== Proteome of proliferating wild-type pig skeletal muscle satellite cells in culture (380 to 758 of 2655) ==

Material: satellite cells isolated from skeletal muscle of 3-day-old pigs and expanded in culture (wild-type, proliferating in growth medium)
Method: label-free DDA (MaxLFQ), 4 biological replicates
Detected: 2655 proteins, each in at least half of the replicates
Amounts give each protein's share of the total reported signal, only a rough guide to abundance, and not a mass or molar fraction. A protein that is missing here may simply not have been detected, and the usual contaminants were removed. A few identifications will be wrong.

Rank,Id,Name,Abundance (%),Found in
380,ACO2,"Aconitate hydratase, mitochondrial",0.048,4/4
381,XP_020950008.1,heterogeneous nuclear ribonucleoprotein L,0.047,4/4
382,XP_005657006.1,synaptic vesicle membrane protein VAT-1 homolog,0.047,4/4
383,XP_020923928.1,inter-alpha-trypsin inhibitor heavy chain H3 isoform X5,0.047,4/4
384,NP_001230582.1,small nuclear ribonucleoprotein Sm D2,0.047,4/4
385,CKB,Creatine kinase B-type,0.047,4/4
386,NP_001177156.1,NHP2-like protein 1,0.047,4/4
387,XP_001928995.1,astrocytic phosphoprotein PEA-15,0.047,4/4
388,HSPA1B,Heat shock 70 kDa protein 1B,0.047,4/4
389,XP_003121807.3,acidic leucine-rich nuclear phosphoprotein 32 family member A,0.047,4/4
390,LIMA1,LIM domain and actin-binding protein 1,0.046,4/4
391,NP_001231109.1,T-complex protein 1 subunit gamma,0.046,4/4
392,XP_003126974.2,enhancer of mRNA-decapping protein 4,0.046,4/4
393,NP_001177168.1,actin-related protein 2/3 complex subunit 2,0.046,4/4
394,XP_020922347.1,60S ribosomal protein L38,0.045,4/4
395,NP_001132944.1,proteasome subunit alpha type-6,0.045,4/4
396,NP_001090924.1,F-actin-capping protein subunit alpha-2,0.045,4/4
397,XP_020926755.1,collagen alpha-1(VI) chain,0.045,4/4
398,XP_001924364.2,"C-1-tetrahydrofolate synthase, cytoplasmic isoform X1",0.045,4/4
399,NP_001172062.1,ubiquitin-conjugating enzyme E2 L3,0.045,4/4
400,XP_013834901.1,thy-1 membrane glycoprotein isoform X1,0.045,4/4
401,XP_005669190.1,myb-binding protein 1A isoform X2,0.044,4/4
402,XP_020931904.1,60S ribosomal protein L37a isoform X1,0.044,4/4
403,XP_020954092.1,histone H2A type 1,0.044,3/4
404,XP_020955928.1,aminoacyl tRNA synthase complex-interacting multifunctional protein 1 isoform X1,0.044,4/4
405,XP_020920661.1,"ATP synthase subunit gamma, mitochondrial isoform X1",0.044,4/4
406,XP_001927992.1,lactoylglutathione lyase,0.044,4/4
407,XP_013849361.2,"spectrin alpha chain, non-erythrocytic 1",0.044,4/4
408,NP_001231804.1,ras-related protein Rab-11B,0.043,4/4
409,XP_020945329.1,heterogeneous nuclear ribonucleoprotein Q isoform X1,0.043,4/4
410,XP_005662058.1,phosphoserine phosphatase isoform X1,0.043,4/4
411,XP_003356329.2,MARCKS-related protein,0.043,4/4
412,XP_005666843.1,septin-11 isoform X8,0.043,4/4
413,NP_001278854.1,proliferating cell nuclear antigen,0.043,4/4
414,XP_005657046.1,fructose-bisphosphate aldolase C isoform X1,0.043,4/4
415,NP_001230736.1,peptidyl-prolyl cis-trans isomerase FKBP10 precursor,0.042,4/4
416,XP_020932909.1,ADP-ribosylation factor 1 isoform X3,0.042,4/4
417,XP_020938897.1,transitional endoplasmic reticulum ATPase isoform X1,0.042,4/4
418,NP_001106165.1,heterogeneous nuclear ribonucleoprotein A/B,0.042,4/4
419,XP_013834053.1,UDP-glucose 6-dehydrogenase,0.042,4/4
420,XP_020932303.1,"threonine--tRNA ligase, cytoplasmic",0.042,4/4
421,CAPZA1,F-actin-capping protein subunit alpha-1,0.042,4/4
422,PRDX6,Peroxiredoxin-6,0.042,4/4
423,XP_020940620.1,"leucine--tRNA ligase, cytoplasmic",0.042,4/4
424,XP_013849639.1,atlastin-3 isoform X2,0.042,4/4
425,XP_020929284.1,interleukin-33 isoform X1,0.041,4/4
426,RPN1,Dolichyl-diphosphooligosaccharide--protein glycosyltransferase subunit 1,0.041,4/4
427,AKR1A1,Aldo-keto reductase family 1 member A1,0.041,4/4
428,NP_001230406.1,26S proteasome non-ATPase regulatory subunit 2,0.041,4/4
429,XP_003480860.1,tubulin beta-4A chain,0.041,4/4
430,XP_020926223.1,protein TFG isoform X4,0.041,4/4
431,XP_020923891.1,protein transport protein Sec61 subunit alpha isoform X1,0.041,4/4
432,XP_003480935.1,receptor expression-enhancing protein 5,0.041,4/4
433,XP_013839887.1,isocitrate dehydrogenase,0.041,4/4
434,XP_005657776.1,zyxin,0.04,4/4
435,ATP5PO,"ATP synthase peripheral stalk subunit OSCP, mitochondrial",0.04,4/4
436,XP_020957749.1,phosphatidylinositol-binding clathrin assembly protein isoform X22,0.04,4/4
437,XP_020921223.1,sister chromatid cohesion protein PDS5 homolog B isoform X7,0.04,4/4
438,XP_020958295.1,TRMT1-like protein,0.04,4/4
439,NP_001230485.1,prohibitin-2,0.04,4/4
440,DDX39B,Spliceosome RNA helicase DDX39B,0.04,4/4
441,NP_001127829.1,actin-related protein 2/3 complex subunit 5,0.039,4/4
442,RDX,Radixin,0.039,4/4
443,XP_005670197.1,60S ribosomal protein L35a,0.039,4/4
444,RAP2A,Ras-related protein Rap-2a,0.039,4/4
445,XP_003131575.2,puromycin-sensitive aminopeptidase,0.039,4/4
446,NP_001231150.1,RNA-binding protein 14,0.039,4/4
447,XP_003480758.1,CD44 antigen isoform X9,0.039,4/4
448,ATP5ME,"ATP synthase F(0) complex subunit e, mitochondrial",0.039,4/4
449,NP_001231880.1,leucine-rich repeat-containing protein 59,0.039,4/4
450,RPL29,Large ribosomal subunit protein eL29,0.039,3/4
451,SNRPA,U1 small nuclear ribonucleoprotein A,0.039,4/4
452,XP_020929515.1,myoferlin isoform X5,0.039,4/4
453,SRSF1,Serine/arginine-rich splicing factor 1,0.039,4/4
454,XP_013854105.1,reticulocalbin-3,0.039,4/4
455,XP_013851113.2,calcium-regulated heat-stable protein 1,0.038,4/4
456,XP_003355972.2,rRNA 2-O-methyltransferase fibrillarin,0.038,4/4
457,XP_020943881.1,"spectrin beta chain, non-erythrocytic 1 isoform X1",0.038,4/4
458,AHCY,Adenosylhomocysteinase,0.038,4/4
459,XP_005663466.1,interleukin enhancer-binding factor 2,0.038,4/4
460,XP_001928912.1,alpha-centractin,0.038,4/4
461,XP_020946001.1,"N(G),N(G)-dimethylarginine dimethylaminohydrolase 1 isoform X1",0.038,4/4
462,XP_020938562.1,reticulon-3,0.038,4/4
463,NP_001011507.1,lysosome-associated membrane glycoprotein 1 precursor,0.038,4/4
464,PSMC5,26S proteasome regulatory subunit 8,0.038,4/4
465,NP_001157981.1,cellular retinoic acid-binding protein 2,0.038,4/4
466,XP_005661704.1,septin-8 isoform X7,0.038,4/4
467,XP_005656654.1,integrin-linked protein kinase isoform X2,0.037,4/4
468,NP_001093665.1,eukaryotic initiation factor 4A-II,0.037,4/4
469,XP_001928025.1,proteasome subunit alpha type-3,0.037,4/4
470,XP_020924205.1,guanine nucleotide-binding protein G(i) subunit alpha-2 isoform X1,0.037,4/4
471,XP_001927836.1,dihydropyrimidinase-related protein 2 isoform X1,0.037,4/4
472,XP_003132744.2,PEST proteolytic signal-containing nuclear protein,0.037,4/4
473,XP_013851035.1,RNA-binding protein FUS isoform X1,0.037,4/4
474,RPS29,Small ribosomal subunit protein uS14,0.037,4/4
475,XP_003357187.1,protein kinase C delta-binding protein,0.037,4/4
476,XP_003481579.1,hsc70-interacting protein,0.037,4/4
477,XP_003132249.2,inosine-5-monophosphate dehydrogenase 2 isoform X2,0.037,4/4
478,XP_003359859.2,transportin-1 isoform X2,0.037,4/4
479,XP_020957468.1,protein transport protein Sec31A isoform X1,0.036,4/4
480,XP_020921804.1,AP-2 complex subunit beta isoform X2,0.036,4/4
481,XP_020937243.1,cytoplasmic dynein 1 heavy chain 1,0.036,4/4
482,DES,Desmin,0.036,4/4
483,XP_020924262.1,eukaryotic translation initiation factor 4 gamma 1 isoform X8,0.036,4/4
484,NP_001177104.1,"enoyl-CoA hydratase, mitochondrial",0.036,4/4
485,XP_020934812.1,calnexin isoform X1,0.036,4/4
486,XP_020945077.1,DNA replication licensing factor MCM4,0.036,4/4
487,XP_020921680.1,clathrin light chain A isoform X4,0.036,4/4
488,XP_005666204.1,"cytochrome c oxidase subunit 5A, mitochondrial",0.036,4/4
489,XP_020922794.1,prohibitin,0.036,4/4
490,XP_005653913.2,septin-9,0.036,4/4
491,XP_005654810.2,heterogeneous nuclear ribonucleoprotein M isoform X1,0.035,4/4
492,NP_001230754.1,protein transport protein Sec61 subunit beta,0.035,4/4
493,XP_020957538.1,heterogeneous nuclear ribonucleoprotein D-like isoform X2,0.035,4/4
494,NP_001230725.1,"NADH dehydrogenase [ubiquinone] iron-sulfur protein 3, mitochondrial",0.035,4/4
495,XP_020930925.1,vigilin,0.035,4/4
496,XP_020925295.1,muscleblind-like protein 1 isoform X1,0.035,4/4
497,NP_001231086.1,peptidyl-prolyl cis-trans isomerase FKBP3,0.035,4/4
498,XP_013854004.1,EH domain-containing protein 2,0.035,4/4
499,NP_001230581.1,proteasome subunit alpha type-7,0.035,4/4
500,NP_001229989.1,ras-related protein Rab-10,0.035,4/4
501,XP_003135004.1,histone-binding protein RBBP7 isoform X3,0.035,4/4
502,PPP1R14B,Protein phosphatase 1 regulatory subunit 14B,0.035,4/4
503,XP_020939646.1,far upstream element-binding protein 2 isoform X2,0.035,4/4
504,NP_001038024.1,serine/threonine-protein phosphatase PP1-alpha catalytic subunit,0.035,4/4
505,XP_001927901.1,UV excision repair protein RAD23 homolog B,0.034,4/4
506,XP_003123930.2,lamin-B1,0.034,4/4
507,XP_020943143.1,exportin-1 isoform X1,0.034,4/4
508,XP_005672864.1,NSFL1 cofactor p47 isoform X1,0.034,4/4
509,NP_001182263.1,ELAV-like protein 1,0.034,4/4
510,XP_020940361.1,protein FAM111A,0.034,4/4
511,XP_005663205.1,4-trimethylaminobutyraldehyde dehydrogenase isoform X1,0.034,4/4
512,NP_001231460.1,"thioredoxin-dependent peroxide reductase, mitochondrial",0.034,4/4
513,XP_003357689.2,poly,0.034,4/4
514,XP_020944534.1,protein NDRG1,0.033,4/4
515,XP_003124023.1,eukaryotic peptide chain release factor subunit 1 isoform X1,0.033,4/4
516,XP_020941908.1,guanine nucleotide-binding protein G(I)/G(S)/G(T) subunit beta-2,0.033,4/4
517,NP_001230584.1,collagen alpha-2(I) chain precursor,0.033,4/4
518,XP_001928377.1,eukaryotic translation initiation factor 3 subunit A,0.033,4/4
519,NP_001231332.1,"electron transfer flavoprotein subunit alpha, mitochondrial",0.033,4/4
520,SDHA,"Succinate dehydrogenase [ubiquinone] flavoprotein subunit, mitochondrial",0.033,4/4
521,NP_001230525.1,"KH domain-containing, RNA-binding, signal transduction-associated protein 1",0.033,4/4
522,XP_020942250.1,eukaryotic peptide chain release factor GTP-binding subunit ERF3A isoform X2,0.033,4/4
523,XP_005657444.1,nucleolar RNA helicase 2,0.033,4/4
524,NP_001155225.1,phosphoenolpyruvate carboxykinase,0.033,4/4
525,XP_003359054.1,"ES1 protein homolog, mitochondrial",0.033,4/4
526,XP_020931621.1,unconventional myosin-Ib isoform X4,0.033,4/4
527,XP_005671466.1,nucleolar and coiled-body phosphoprotein 1 isoform X2,0.033,4/4
528,NP_001038000.1,26S proteasome non-ATPase regulatory subunit 4,0.033,4/4
529,XP_003124794.2,elongin-B,0.033,4/4
530,XP_003354007.2,calponin-2,0.033,4/4
531,XP_020921687.1,ATP-citrate synthase isoform X2,0.033,4/4
532,XP_020941099.1,prolyl 4-hydroxylase subunit alpha-2 isoform X2,0.033,4/4
533,CS,"Citrate synthase, mitochondrial",0.033,4/4
534,HADH,"Hydroxyacyl-coenzyme A dehydrogenase, mitochondrial",0.033,4/4
535,XP_013834581.1,proteasomal ATPase-associated factor 1 isoform X4,0.033,4/4
536,XP_005666094.2,exportin-5,0.033,4/4
537,XP_020933696.1,ribosome-binding protein 1 isoform X2,0.032,4/4
538,XP_020942776.1,four and a half LIM domains protein 2,0.032,4/4
539,STMN1,Stathmin,0.032,4/4
540,XP_020950929.1,vesicle-associated membrane protein 3,0.032,4/4
541,NP_001231485.1,aminoacyl tRNA synthase complex-interacting multifunctional protein 2 isoform 1,0.032,4/4
542,XP_020956182.1,extracellular superoxide dismutase,0.032,3/4
543,XP_020932267.1,activated RNA polymerase II transcriptional coactivator p15,0.032,4/4
544,XP_005667358.1,"acetyl-CoA acetyltransferase, mitochondrial isoform X1",0.032,4/4
545,XP_020920464.1,kinesin-1 heavy chain,0.032,4/4
546,XP_020920488.1,ras suppressor protein 1 isoform X3,0.032,4/4
547,GSTO1,Glutathione S-transferase omega-1,0.032,4/4
548,XP_020936002.1,ribosomal protein S6 kinase alpha-3 isoform X1,0.032,4/4
549,XP_020925095.1,ras-related protein Rab-7a isoform X1,0.032,4/4
550,XP_020945664.1,cold shock domain-containing protein E1 isoform X4,0.032,4/4
551,XP_020951826.1,small nuclear ribonucleoprotein Sm D1 isoform X2,0.032,4/4
552,XP_020942852.1,eukaryotic translation initiation factor 5B isoform X2,0.032,4/4
553,XP_020938158.1,collagen alpha-2(VI) chain,0.032,4/4
554,XP_020958330.1,mitochondrial import inner membrane translocase subunit Tim9,0.032,4/4
555,XP_005654813.1,glucosidase 2 subunit beta isoform X1,0.031,4/4
556,NP_001155875.1,ubiquitin thioesterase OTUB1,0.031,4/4
557,OPTN,Optineurin,0.031,4/4
558,XP_020932660.1,"NAD(P) transhydrogenase, mitochondrial isoform X1",0.031,4/4
559,XP_020938530.1,EH domain-containing protein 1,0.031,4/4
560,XP_020933879.1,proteasomal ubiquitin receptor ADRM1 isoform X2,0.031,4/4
561,NP_001172061.2,leukotriene A-4 hydrolase,0.031,4/4
562,XP_005673555.2,"acyl-coenzyme A thioesterase 9, mitochondrial isoform X3",0.031,4/4
563,PPP2CA,Serine/threonine-protein phosphatase 2A catalytic subunit alpha isoform,0.031,4/4
564,XP_005659582.1,tropomyosin alpha-1 chain isoform X13,0.031,4/4
565,XP_003125894.1,rho-related GTP-binding protein RhoC isoform X2,0.031,4/4
566,XP_003484266.1,vesicle-trafficking protein SEC22b,0.031,4/4
567,XP_003353842.1,stress-induced-phosphoprotein 1,0.031,4/4
568,COPB1,Coatomer subunit beta,0.031,4/4
569,XP_020946699.1,eukaryotic translation initiation factor 3 subunit L isoform X1,0.031,4/4
570,XP_020935759.1,nucleosome assembly protein 1-like 4 isoform X2,0.031,4/4
571,XP_020938543.1,"1-phosphatidylinositol 4,5-bisphosphate phosphodiesterase beta-3",0.031,4/4
572,XP_003133393.1,ADP/ATP translocase 1,0.03,4/4
573,XP_001925971.4,plastin-3,0.03,4/4
574,XP_020949365.1,"cytochrome c oxidase subunit 4 isoform 1, mitochondrial",0.03,4/4
575,XP_003356047.1,protein arginine N-methyltransferase 1 isoform X2,0.03,4/4
576,XP_020932933.1,eukaryotic translation initiation factor 6 isoform X1,0.03,4/4
577,XP_020947963.1,epidermal growth factor receptor kinase substrate 8 isoform X4,0.03,4/4
578,XP_001926622.4,mitochondrial 10-formyltetrahydrofolate dehydrogenase,0.03,4/4
579,NP_001090965.1,cystatin-B,0.03,4/4
580,HADHA,"Trifunctional enzyme subunit alpha, mitochondrial",0.03,4/4
581,XP_020943263.1,serine/arginine-rich splicing factor 7 isoform X6,0.03,4/4
582,XP_003122635.3,splicing factor 1,0.03,4/4
583,XP_020925190.1,coatomer subunit beta,0.03,4/4
584,XP_020930173.1,basic leucine zipper and W2 domain-containing protein 1 isoform X1,0.03,4/4
585,RPS15,Small ribosomal subunit protein uS19,0.03,4/4
586,XP_020952399.1,nuclear autoantigenic sperm protein isoform X1,0.03,4/4
587,XP_005661078.1,caprin-1,0.03,4/4
588,XP_013834519.2,importin-7 isoform X1,0.029,4/4
589,XP_005664408.2,Golgi apparatus protein 1,0.029,4/4
590,XP_020950220.1,vasodilator-stimulated phosphoprotein isoform X3,0.029,4/4
591,XP_020939457.1,interleukin enhancer-binding factor 3 isoform X4,0.029,4/4
592,NP_001231205.1,thioredoxin-like protein 1,0.029,4/4
593,XP_001924480.2,proteasome subunit beta type-5,0.029,4/4
594,SRSF2,Serine/arginine-rich splicing factor 2,0.029,4/4
595,XP_020926091.1,protein CIP2A isoform X1,0.029,4/4
596,XP_003356343.3,"tyrosine--tRNA ligase, cytoplasmic isoform X1",0.029,4/4
597,XP_001925705.4,"serine--tRNA ligase, cytoplasmic",0.029,4/4
598,XP_005661932.1,28 kDa heat- and acid-stable phosphoprotein,0.029,4/4
599,NP_001172096.1,"signal sequence receptor, alpha",0.029,4/4
600,NP_001032810.1,cathepsin D precursor,0.029,4/4
601,NP_001231189.1,"arginine--tRNA ligase, cytoplasmic",0.029,4/4
602,XP_003121581.3,eukaryotic translation initiation factor 3 subunit J,0.029,4/4
603,XP_020955819.1,thioredoxin domain-containing protein 5,0.028,4/4
604,XP_001928111.1,14-3-3 protein eta,0.028,4/4
605,NP_001302733.1,splicing factor U2AF 65 kDa subunit,0.028,4/4
606,XP_003126145.1,peptidyl-prolyl cis-trans isomerase FKBP11,0.028,4/4
607,NP_999292.2,superoxide dismutase,0.028,4/4
608,XP_003127167.2,eukaryotic translation initiation factor 3 subunit K isoform X2,0.028,4/4
609,XP_003122046.1,Golgi-associated plant pathogenesis-related protein 1,0.028,4/4
610,XP_020922136.1,acidic leucine-rich nuclear phosphoprotein 32 family member B,0.028,4/4
611,XP_020947146.1,"probable ATP-dependent RNA helicase DDX17, partial",0.028,4/4
612,XP_013850634.1,matrin-3 isoform X4,0.028,4/4
613,XP_020934645.1,chromobox protein homolog 3 isoform X2,0.028,4/4
614,NP_001093400.1,fatty acid synthase,0.028,4/4
615,XP_003353857.2,4F2 cell-surface antigen heavy chain,0.028,4/4
616,NP_001192023.1,ubiquitin-conjugating enzyme E2 variant 1,0.028,4/4
617,XP_020938290.1,"cysteine--tRNA ligase, cytoplasmic isoform X1",0.027,4/4
618,XP_003358655.1,profilin-2 isoform X2,0.027,4/4
619,NP_001233132.1,ATP-dependent RNA helicase DDX3X,0.027,4/4
620,XP_020954088.1,histone H1.1,0.027,4/4
621,GLRX,Glutaredoxin-1,0.027,4/4
622,XP_020927169.1,"ATP-dependent 6-phosphofructokinase, liver type",0.027,4/4
623,XP_020950916.1,unconventional myosin-Va isoform X5,0.027,3/4
624,NP_001231278.1,"eukaryotic translation initiation factor 1A, Y-linked",0.027,4/4
625,NP_001231384.1,proteasome subunit beta type-4,0.027,4/4
626,XP_005669059.1,"peptidyl-tRNA hydrolase 2, mitochondrial",0.027,4/4
627,XP_020927581.1,mitogen-activated protein kinase 1 isoform X1,0.027,4/4
628,XP_001929185.1,eukaryotic translation initiation factor 2 subunit 2,0.027,4/4
629,XP_020940134.1,tubulin-specific chaperone A,0.027,4/4
630,XP_020926992.1,phosphoinositide 3-kinase regulatory subunit 4,0.027,4/4
631,NP_001231397.1,proteasome subunit alpha type-4,0.027,4/4
632,NP_001231234.1,nucleolar protein 56,0.027,4/4
633,XP_001928742.1,coatomer subunit alpha isoform X2,0.026,4/4
634,XP_020947486.1,"serine hydroxymethyltransferase, mitochondrial",0.026,4/4
635,NP_001231183.1,ras-related protein Rab-5C,0.026,4/4
636,XP_013841614.1,E3 ubiquitin-protein ligase HUWE1 isoform X11,0.026,4/4
637,NP_001231613.1,"ATP synthase subunit d, mitochondrial",0.026,4/4
638,XP_003128592.1,,0.026,4/4
639,XP_003135349.1,ribose-phosphate pyrophosphokinase 1,0.026,4/4
640,XP_020926787.1,surfeit locus protein 4,0.026,4/4
641,NP_001116568.1,hsp90 co-chaperone Cdc37,0.026,4/4
642,XP_020923940.1,erythrocyte band 7 integral membrane protein,0.026,4/4
643,XP_020938452.1,dipeptidyl peptidase 3 isoform X3,0.026,4/4
644,NP_001231368.1,CYFIP-related Rac1 interactor B,0.026,4/4
645,XP_003123013.1,proteasome subunit alpha type-1,0.026,4/4
646,XP_020954782.1,pyruvate kinase PKM isoform X7,0.026,4/4
647,XP_020956195.1,signal recognition particle subunit SRP72,0.026,4/4
648,CASP3,Caspase-3,0.026,4/4
649,XP_003125080.1,sepiapterin reductase,0.026,4/4
650,NP_001231282.1,proteasome subunit beta type-1,0.026,4/4
651,XP_003127107.1,heat shock protein beta-6,0.026,4/4
652,XP_001924678.3,hepatoma-derived growth factor isoform X2,0.026,4/4
653,XP_001925819.3,ubiquitin carboxyl-terminal hydrolase 5 isoform X3,0.026,4/4
654,XP_020934146.1,myotrophin isoform X1,0.026,4/4
655,XP_003355612.1,serine-threonine kinase receptor-associated protein,0.026,4/4
656,XP_003131249.1,cyclin-dependent kinase 3 isoform X3,0.025,3/4
657,NP_001182043.1,"dynein light chain 1, cytoplasmic",0.025,4/4
658,XP_005663367.1,farnesyl pyrophosphate synthase isoform X4,0.025,4/4
659,XP_020944686.1,eukaryotic translation initiation factor 3 subunit E,0.025,4/4
660,XP_020947869.1,"branched-chain-amino-acid aminotransferase, cytosolic isoform X3",0.025,4/4
661,DLD,"Dihydrolipoyl dehydrogenase, mitochondrial",0.025,4/4
662,XP_020942251.1,ribosomal L1 domain-containing protein 1,0.025,4/4
663,XP_020932208.1,ras GTPase-activating protein-binding protein 1 isoform X1,0.025,4/4
664,SUCLG1,"Succinate--CoA ligase [ADP/GDP-forming] subunit alpha, mitochondrial",0.025,4/4
665,IDH3A,"Isocitrate dehydrogenase [NAD] subunit alpha, mitochondrial",0.025,4/4
666,XP_005671204.1,annexin A11 isoform X2,0.025,4/4
667,XP_003360255.2,proteasome subunit alpha type-2,0.025,4/4
668,XP_020923404.1,"complement component 1 Q subcomponent-binding protein, mitochondrial",0.025,4/4
669,XP_003126904.2,lysine--tRNA ligase isoform X2,0.025,4/4
670,XP_001925937.3,26S proteasome non-ATPase regulatory subunit 1,0.025,4/4
671,NP_001182307.1,valine--tRNA ligase,0.025,4/4
672,XP_020942410.1,3-phosphoinositide-dependent protein kinase 1,0.024,2/4
673,XP_020942644.1,"isoleucine--tRNA ligase, cytoplasmic isoform X1",0.024,4/4
674,NP_999319.2,"thioredoxin reductase 1, cytoplasmic",0.024,4/4
675,XP_020950991.1,TAR DNA-binding protein 43,0.024,4/4
676,XP_003127286.3,neutral amino acid transporter B(0) isoform X1,0.024,4/4
677,NP_001128438.1,DCC-interacting protein 13-alpha,0.024,4/4
678,CAPZB,F-actin-capping protein subunit beta,0.024,4/4
679,NP_001231927.1,transcription factor BTF3,0.024,4/4
680,NP_001157479.1,isocitrate dehydrogenase,0.024,4/4
681,XP_020927281.1,programmed cell death 6-interacting protein isoform X2,0.024,4/4
682,XP_020942084.1,major vault protein,0.024,4/4
683,XP_020928969.1,palladin isoform X2,0.024,4/4
684,XP_003129218.4,ATP-binding cassette sub-family E member 1 isoform X2,0.024,4/4
685,NP_001231066.1,"ATP synthase subunit g, mitochondrial",0.024,4/4
686,XP_005664751.1,ruvB-like 2 isoform X1,0.024,4/4
687,XP_020931710.1,"glutaminase kidney isoform, mitochondrial isoform X2",0.024,4/4
688,ETFB,Electron transfer flavoprotein subunit beta,0.024,4/4
689,NP_001231327.1,"pyruvate dehydrogenase E1 component subunit beta, mitochondrial",0.024,4/4
690,NP_001138374.1,proteasome subunit beta type-3,0.024,4/4
691,XP_020939706.1,myeloid-derived growth factor,0.024,4/4
692,XP_005660840.2,heterogeneous nuclear ribonucleoprotein U-like protein 2,0.024,4/4
693,XP_003131925.1,thioredoxin domain-containing protein 17,0.024,4/4
694,AKR1B1,Aldo-keto reductase family 1 member B1,0.024,4/4
695,XP_020937850.1,small nuclear ribonucleoprotein-associated protein N isoform X1,0.024,4/4
696,NP_001231553.1,eukaryotic translation initiation factor 3 subunit I,0.024,4/4
697,RAB14,Ras-related protein Rab-14,0.024,4/4
698,SAR1A,Small COPII coat GTPase SAR1A,0.024,4/4
699,ANXA4,Annexin A4,0.023,4/4
700,XP_020949040.1,serine/arginine-rich splicing factor 10 isoform X5,0.023,4/4
701,XP_005665969.1,SRSF protein kinase 1 isoform X1,0.023,4/4
702,NP_001182266.1,peptidyl-prolyl cis-trans isomerase FKBP4,0.023,4/4
703,XP_005655861.2,programmed cell death protein 5,0.023,4/4
704,XP_003126410.2,cullin-associated NEDD8-dissociated protein 1,0.023,4/4
705,XP_020939442.1,eukaryotic translation initiation factor 3 subunit G,0.023,4/4
706,NP_001230423.1,"RNA transcription, translation and transport factor protein",0.023,4/4
707,XP_003123584.1,coatomer subunit epsilon,0.023,4/4
708,XP_020946444.1,sorting nexin-3 isoform X1,0.023,4/4
709,RTCB,RNA-splicing ligase RtcB homolog,0.023,4/4
710,XP_020925076.1,coatomer subunit gamma-1,0.023,4/4
711,ACADM,"Medium-chain specific acyl-CoA dehydrogenase, mitochondrial",0.023,4/4
712,XP_020956013.1,"LETM1 and EF-hand domain-containing protein 1, mitochondrial isoform X2",0.023,4/4
713,NP_001131101.1,endoplasmic reticulum resident protein 44 precursor,0.023,4/4
714,XP_020937162.1,protein AHNAK2,0.023,4/4
715,ESD,S-formylglutathione hydrolase,0.023,4/4
716,XP_020925101.1,ruvB-like 1 isoform X1,0.023,4/4
717,NP_001230113.1,hexokinase-1,0.023,4/4
718,XP_003353419.1,"deoxyuridine 5-triphosphate nucleotidohydrolase, mitochondrial isoform X2",0.023,4/4
719,NPC2,NPC intracellular cholesterol transporter 2,0.023,4/4
720,NP_001116644.1,"glycogen phosphorylase, liver form",0.023,4/4
721,XP_020952096.1,far upstream element-binding protein 1 isoform X15,0.023,4/4
722,NP_001177159.1,importin subunit alpha-4,0.023,4/4
723,XP_003127042.1,dnaJ homolog subfamily A member 2,0.022,4/4
724,NP_001231313.1,alpha-soluble NSF attachment protein,0.022,4/4
725,XP_020925744.1,protein phosphatase inhibitor 2,0.022,4/4
726,XP_003480386.1,40S ribosomal protein S27-like,0.022,4/4
727,XP_005670258.1,N-alpha-acetyltransferase 50 isoform X1,0.022,4/4
728,XP_020950419.1,AP-2 complex subunit alpha-1 isoform X2,0.022,4/4
729,XP_001929380.1,coronin-1C,0.022,4/4
730,XP_003132080.1,fatty aldehyde dehydrogenase isoform X2,0.022,4/4
731,XP_020938415.1,coronin-1B,0.022,4/4
732,NP_001230363.1,tubulin beta-2B chain,0.022,4/4
733,XP_020941735.1,ER lumen protein-retaining receptor 2,0.022,4/4
734,XP_001925384.4,U2 small nuclear ribonucleoprotein A,0.022,4/4
735,XP_001926739.2,ras-related protein Rab-2A,0.022,4/4
736,NP_001132943.1,DNA-(apurinic or apyrimidinic site) endonuclease,0.022,4/4
737,XP_001927130.1,5-nucleotidase,0.022,4/4
738,XP_020946130.1,mitogen-activated protein kinase 15 isoform X4,0.022,4/4
739,XP_001929628.2,"alanine--tRNA ligase, mitochondrial",0.022,4/4
740,XP_003125950.3,calponin-3,0.022,4/4
741,XP_020931503.1,DNA replication licensing factor MCM6,0.022,4/4
742,XP_020949232.1,phosphoglucomutase-1 isoform X2,0.022,4/4
743,XP_020928338.1,sideroflexin-3,0.022,4/4
744,XP_003125231.4,"leucine-rich PPR motif-containing protein, mitochondrial",0.022,4/4
745,ATP5IF1,"ATPase inhibitor, mitochondrial",0.022,4/4
746,XP_020940092.1,clathrin light chain B isoform X4,0.022,4/4
747,XP_020930266.1,inositol polyphosphate 1-phosphatase isoform X1,0.021,4/4
748,XP_020918614.1,hypoxia up-regulated protein 1 isoform X7,0.021,4/4
749,XP_020944811.1,copine-3 isoform X3,0.021,4/4
750,XP_005670994.1,catechol O-methyltransferase isoform X1,0.021,4/4
751,XP_005659433.2,F-actin-methionine sulfoxide oxidase MICAL1 isoform X2,0.021,4/4
752,XP_020926707.1,splicing factor U2AF 35 kDa subunit isoform X1,0.021,4/4
753,XP_003481839.3,mixed lineage kinase domain-like protein,0.021,4/4
754,XP_003123722.1,transmembrane emp24 domain-containing protein 9,0.021,4/4
755,NP_001302707.1,PDZ and LIM domain protein 1,0.021,4/4
756,NP_001231080.1,26S proteasome regulatory subunit 4,0.021,4/4
757,XP_020933851.1,casein kinase II subunit alpha,0.021,4/4
758,XP_020953198.1,SUMO-activating enzyme subunit 2,0.021,4/4